**GLB1L Beta-galactosidase-1-like protein, Macaca mulatta**

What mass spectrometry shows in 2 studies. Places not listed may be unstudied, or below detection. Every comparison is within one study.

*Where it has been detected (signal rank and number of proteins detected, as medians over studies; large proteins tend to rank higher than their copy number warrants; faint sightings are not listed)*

  seminal plasma — #880 of 1600 (1 study)
  pituitary gland — #2200 of 7200 (1 study)
  adrenal gland — #4000 of 7100 (1 study)